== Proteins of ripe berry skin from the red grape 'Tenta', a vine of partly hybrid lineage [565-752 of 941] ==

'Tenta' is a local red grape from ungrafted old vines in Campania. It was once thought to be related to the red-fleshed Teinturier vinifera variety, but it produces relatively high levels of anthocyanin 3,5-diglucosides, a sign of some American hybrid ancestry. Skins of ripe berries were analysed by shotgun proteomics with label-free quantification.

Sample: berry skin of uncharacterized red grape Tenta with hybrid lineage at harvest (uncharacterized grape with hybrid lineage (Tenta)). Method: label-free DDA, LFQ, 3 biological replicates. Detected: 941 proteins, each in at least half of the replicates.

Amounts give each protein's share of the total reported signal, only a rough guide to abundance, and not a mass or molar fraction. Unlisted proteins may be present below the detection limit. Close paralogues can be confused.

gene_name,protein_name,abundance (ppm),detected_in
VIT_14s0060g02310,Large ribosomal subunit protein eL22,260,3/3
VIT_13s0074g00310,protein-synthesizing GTPase,260,3/3
VIT_11s0016g00020,Eukaryotic translation initiation factor 5A,260,3/3
VIT_07s0005g05160,AAA+ ATPase domain-containing protein,260,3/3
VIT_13s0064g00160,"Protein RETICULATA-related 4, chloroplastic",260,3/3
VIT_10s0003g05320,Tubulin beta chain,260,2/3
VIT_05s0094g01110,ACT domain-containing protein,260,3/3
VIT_00s1506g00010,Uncharacterized protein,260,3/3
VIT_01s0011g03690,UspA domain-containing protein,260,3/3
VIT_07s0005g01330,small monomeric GTPase,260,3/3
VITISV_039919,non-specific serine/threonine protein kinase,260,3/3
CCD1,"9,10[9,10]carotenoid cleavage dioxygenase",250,3/3
VIT_18s0122g00890,Dolichyl-diphosphooligosaccharide--protein glycosyltransferase subunit 1,250,3/3
VIT_08s0040g01190,3-oxoacyl-[acyl-carrier-protein] reductase FabG,250,3/3
VIT_14s0083g00110,allene-oxide cyclase,250,3/3
VIT_16s0098g01580,Luminal-binding protein 5,250,3/3
VIT_00s0153g00050,glutathione transferase,250,3/3
VIT_13s0084g00050,Cysteine proteinase inhibitor,250,3/3
VIT_04s0044g01000,pectinesterase,250,3/3
VIT_18s0001g00470,L-ascorbate oxidase-like,250,3/3
VIT_03s0038g04560,40S ribosomal protein S25,250,3/3
VIT_13s0019g04190,Chorismate synthase,250,3/3
VIT_11s0052g00500,Glutaredoxin domain-containing protein,250,3/3
VIT_00s2607g00010,Phosphoserine aminotransferase,250,3/3
VIT_01s0011g05190,Bet v I/Major latex protein domain-containing protein,250,3/3
VIT_06s0004g06860,Clathrin heavy chain,250,3/3
VIT_15s0045g01310,UMP-CMP kinase,250,3/3
VIT_06s0009g01670,FHA domain-containing protein,240,3/3
VIT_08s0056g00620,V-type proton ATPase subunit E,240,3/3
VIT_07s0031g01330,alanine--glyoxylate transaminase,240,3/3
VIT_08s0007g06060,"glucan endo-1,3-beta-D-glucosidase",240,3/3
VIT_17s0000g08840,"Trans-2-enoyl-CoA reductase, mitochondrial",240,3/3
VIT_16s0050g00390,Oxalate--CoA ligase,240,3/3
VITISV_009130,Nodulin-related protein 1,240,3/3
VIT_09s0002g05800,AAA+ ATPase domain-containing protein,240,3/3
VIT_16s0039g02180,NADH dehydrogenase [ubiquinone] 1 alpha subcomplex subunit 12,240,3/3
VIT_08s0007g01030,NADP-dependent oxidoreductase domain-containing protein,240,3/3
VITISV_000576,"Isovaleryl-CoA dehydrogenase, mitochondrial",240,3/3
VIT_07s0005g01100,Importin subunit alpha,240,3/3
B2ZP01,"Beta-1,3-glucanase",240,3/3
VIT_02s0025g02010,PCI domain-containing protein,240,3/3
VIT_13s0074g00150,Dihydrolipoamide acetyltransferase component of pyruvate dehydrogenase complex,240,3/3
VIT_08s0058g00390,40S ribosomal protein S4,240,3/3
VIT_01s0011g00690,UDP-glucose 6-dehydrogenase,240,3/3
VITISV_003948,NAD-dependent epimerase/dehydratase domain-containing protein,240,3/3
VIT_18s0001g09400,Cytochrome B5 isoform D,230,3/3
VIT_13s0019g02350,Mitochondrial glycoprotein,230,3/3
VIT_05s0029g00440,RRM domain-containing protein,230,3/3
VIT_13s0019g03470,Eukaryotic translation initiation factor 3 subunit F,230,3/3
VIT_00s0332g00160,NADH-quinone oxidoreductase subunit D domain-containing protein,230,3/3
VIT_19s0014g01640,Malate dehydrogenase,230,3/3
VIT_00s0532g00030,Thioredoxin h,230,3/3
VIT_17s0000g09780,peptide-methionine (S)-S-oxide reductase,230,3/3
VIT_16s0050g00490,Tripeptidyl-peptidase 2,230,3/3
VIT_17s0000g05540,Plasma membrane ATPase,230,3/3
VIT_02s0033g01120,Methyltransferase,220,3/3
VIT_17s0000g01240,"Gamma carbonic anhydrase-like 2, mitochondrial",220,3/3
VITISV_032016,Glycine cleavage system P protein,220,3/3
VIT_06s0009g03740,alanine--glyoxylate transaminase,220,3/3
VITISV_012719,inorganic diphosphatase,220,3/3
VIT_18s0117g00130,Inhibitor I9 domain-containing protein,220,3/3
VIT_04s0008g07070,Eukaryotic translation initiation factor 3 subunit B,220,3/3
VIT_11s0016g01070,Thiol protease aleurain-like,220,3/3
VIT_17s0000g07650,aminobutyraldehyde dehydrogenase,220,3/3
VIT_07s0129g00090,60S ribosomal protein L26-1,210,2/3
VIT_03s0088g01170,Proline iminopeptidase,210,3/3
VIT_12s0035g01140,Uncharacterized protein,210,3/3
VIT_05s0020g02340,Peptide-methionine (R)-S-oxide reductase,210,3/3
VIT_00s0415g00030,"Heat shock 70 kDa protein, mitochondrial",210,3/3
VIT_19s0014g02480,Probable bifunctional methylthioribulose-1-phosphate dehydratase/enolase-phosphatase E1 1,210,3/3
VIT_04s0008g06320,Protein MEMO1,210,3/3
VIT_05s0124g00020,Isocitrate lyase,210,3/3
VIT_07s0005g00070,Uncharacterized protein,210,3/3
VIT_00s0370g00020,Clathrin light chain,210,3/3
VIT_06s0004g07150,40S ribosomal protein S4,210,3/3
VIT_12s0028g01820,Aspartate aminotransferase,210,3/3
VIT_00s0211g00120,Serine hydroxymethyltransferase,210,3/3
VIT_01s0011g06460,NADP-dependent oxidoreductase domain-containing protein,200,3/3
VITISV_030014,3-oxoacyl-[acyl-carrier-protein] synthase,200,3/3
RPL10,Large ribosomal subunit protein uL16,200,3/3
VIT_08s0056g00810,GrpE protein homolog,200,3/3
VIT_09s0002g02500,Ubiquitin carboxyl-terminal hydrolase,200,3/3
VIT_15s0021g00920,"ATP synthase subunit delta', mitochondrial",200,3/3
VIT_03s0038g01820,Translocon-associated protein subunit alpha,200,3/3
VIT_08s0007g01670,60S ribosomal protein L35a-1,200,3/3
VIT_00s0203g00200,UspA domain-containing protein,200,3/3
VIT_03s0038g04420,J domain-containing protein,200,3/3
VIT_09s0054g00010,60S ribosomal protein L7-4,200,3/3
VITISV_037281,Haloacid dehalogenase-like hydrolase domain-containing protein Sgpp,190,3/3
VIT_02s0025g02340,UBX domain-containing protein,190,3/3
PR-1,Pathogenesis-related protein,190,2/3
VITISV_040920,40S ribosomal protein S27,190,3/3
VIT_16s0100g00300,Enoyl reductase (ER) domain-containing protein,190,2/3
VIT_18s0001g00190,AAA+ ATPase domain-containing protein,190,3/3
VIT_16s0039g00990,glutathione transferase,190,3/3
VIT_05s0020g04150,GOLD domain-containing protein,190,3/3
VIT_17s0000g02480,EF-hand domain-containing protein,190,3/3
VIT_07s0005g00250,Co-chaperone protein p23,190,3/3
VIT_18s0001g14310,"Naringenin,2-oxoglutarate 3-dioxygenase",190,3/3
VITISV_033223,Stress-related protein,190,3/3
VIT_01s0026g00990,Pyruvate dehydrogenase E1 component subunit alpha,180,3/3
VIT_17s0000g07450,glycerophosphodiester phosphodiesterase,180,3/3
VIT_02s0087g00770,ABC transporter E family member 2,180,3/3
VIT_01s0137g00420,Proteasome subunit beta,180,3/3
VIT_18s0001g05810,Mitochondrial cytochrome c,180,3/3
VIT_01s0011g05610,Peroxygenase 4,180,3/3
VIT_14s0108g00080,V-type proton ATPase subunit,180,3/3
VIT_05s0077g02070,Large ribosomal subunit protein uL15/eL18 domain-containing protein,180,3/3
VITISV_027063,NADH:ubiquinone reductase (non-electrogenic),180,3/3
VIT_02s0025g04610,NAD(P)-binding domain-containing protein,180,3/3
VIT_17s0000g05680,Band 7 domain-containing protein,180,3/3
VIT_14s0128g00370,serine--tRNA ligase,180,3/3
VIT_03s0038g04270,STI1/HOP DP domain-containing protein,180,3/3
VIT_13s0064g01450,Thioredoxin-like protein Clot,170,3/3
VIT_04s0008g00830,NADH:ubiquinone oxidoreductase-like 20kDa subunit domain-containing protein,170,3/3
VIT_09s0002g02200,Protein ROOT HAIR DEFECTIVE 3 homolog,170,3/3
EIF6,Eukaryotic translation initiation factor 6,170,3/3
VIT_14s0066g02380,Protein transport protein SEC13-like B,170,3/3
VIT_12s0178g00200,Actin-101,170,3/3
VIT_05s0062g01000,NADP-dependent oxidoreductase domain-containing protein,170,3/3
VIT_12s0055g01100,3-hydroxyacyl-[acyl-carrier-protein] dehydratase,170,3/3
VIT_03s0063g00050,Glycosyltransferase,170,3/3
VIT_11s0016g01870,Acetyltransferase component of pyruvate dehydrogenase complex,170,3/3
VIT_03s0063g00780,Alpha/beta hydrolase fold-3 domain-containing protein,170,3/3
VIT_17s0000g01740,Putative aspartyl aminopeptidase,170,3/3
VIT_03s0038g00750,Ubiquitin fusion degradation protein 1-like,170,3/3
VITISV_008189,Enoyl reductase (ER) domain-containing protein,170,3/3
VITISV_038729,Cell division cycle protein 48-like,160,3/3
VIT_17s0053g00140,dolichyl-diphosphooligosaccharide--protein glycotransferase,160,3/3
VITISV_043977,Cytochrome b561 and DOMON domain-containing protein,160,3/3
VIT_19s0014g03850,Cytochrome b6-f complex iron-sulfur subunit,160,3/3
VIT_14s0128g00100,FAM86 N-terminal domain-containing protein,160,3/3
VIT_05s0077g01430,Importin subunit alpha,160,3/3
VIT_18s0164g00030,"ATP synthase delta chain, chloroplastic",160,3/3
CHS,Chalcone synthase,160,3/3
VIT_15s0021g02050,Phosphoglycerate mutase-like protein 1,160,3/3
VIT_04s0023g03010,Fructose-bisphosphate aldolase,160,3/3
VIT_08s0105g00300,Phosphoinositide phospholipase C,160,3/3
VIT_03s0088g01290,inorganic diphosphatase,160,3/3
VITISV_021647,Serpin domain-containing protein,160,3/3
VIT_00s1206g00010,Peptidase A1 domain-containing protein,160,3/3
VIT_00s0880g00020,Eukaryotic translation initiation factor 3 subunit D,160,3/3
VIT_01s0146g00070,Ketoreductase domain-containing protein,160,3/3
VIT_04s0008g05650,Vesicle-associated membrane protein 711,160,3/3
VIT_04s0210g00180,Isopropylmalate dehydrogenase-like domain-containing protein,160,3/3
VIT_11s0052g00660,Glucose-6-phosphate 1-epimerase,150,3/3
VIT_17s0000g06270,malate dehydrogenase,150,3/3
VITISV_030019,Urease accessory protein G,150,3/3
VITISV_039858,60S ribosomal protein L3,150,3/3
VIT_12s0059g01310,Small ubiquitin-related modifier,150,3/3
VIT_19s0014g01020,Protein transport protein Sec61 subunit alpha,150,3/3
VIT_02s0012g01210,Acetylornithine deacetylase,150,3/3
VITISV_037683,Xyloglucan endotransglucosylase/hydrolase,150,3/3
VIT_08s0007g01660,Protein SSUH2-like,150,3/3
VIT_06s0009g00810,beta-glucosidase,150,3/3
VIT_04s0008g06720,protein-serine/threonine phosphatase,150,3/3
VIT_01s0010g02290,SHSP domain-containing protein,150,3/3
VIT_14s0060g00120,Germin-like protein 2,150,3/3
VIT_14s0128g00480,Eukaryotic translation initiation factor 3 subunit J,150,3/3
VIT_03s0038g02130,Uncharacterized protein,150,3/3
VIT_08s0007g06710,Activator of 90 kDa heat shock protein ATPase-like 1,150,3/3
VIT_08s0032g00840,Sucrose-phosphatase,150,3/3
VIT_14s0066g00220,Elongation factor Tu,150,3/3
VIT_04s0023g00820,ER membrane protein complex subunit 10,150,3/3
VIT_04s0008g03620,ER membrane protein complex subunit 1,150,3/3
VIT_11s0037g00490,MI domain-containing protein,150,3/3
VIT_01s0137g00180,Very-long-chain 3-oxoacyl-CoA reductase 1,150,3/3
VIT_00s0769g00010,Peptidylprolyl isomerase,150,3/3
VIT_14s0066g00450,Altered inheritance of mitochondria protein 32,140,3/3
VIT_09s0002g02140,Transmembrane 9 superfamily member,140,3/3
VIT_01s0011g05860,aspartate-semialdehyde dehydrogenase,140,3/3
VIT_04s0023g03520,Cold shock domain-containing protein 3,140,3/3
VIT_05s0020g03080,Long-chain-fatty-acid--CoA ligase,140,3/3
VIT_02s0025g04050,UBX domain-containing protein,140,3/3
VIT_15s0021g02480,Ribosomal protein L15,140,3/3
VIT_08s0007g04520,Nicotinate N-methyltransferase 1,140,3/3
VIT_05s0094g01490,"6,7-dimethyl-8-ribityllumazine synthase",140,3/3
VIT_01s0026g00240,spermidine synthase,140,3/3
VIT_06s0061g00410,ABC transporter domain-containing protein,140,3/3
VIT_18s0001g03230,N-acyl-L-amino-acid amidohydrolase,140,3/3
VIT_07s0005g02410,Peptidyl-prolyl cis-trans isomerase,140,3/3
VIT_02s0012g02810,Cytochrome P450 CYP76Y2,140,3/3
VIT_13s0147g00220,ACT domain-containing protein ACR,140,2/3
VIT_00s0612g00020,Mitochondrial pyruvate carrier,140,2/3
VIT_15s0046g02170,3-methyl-2-oxobutanoate hydroxymethyltransferase,130,3/3
VvF3h3,Flavonoid 3-hydroxylase,130,3/3
VIT_12s0028g01260,V-type proton ATPase subunit D,130,3/3
VIT_10s0003g04880,"Ferredoxin--NADP reductase, chloroplastic",130,3/3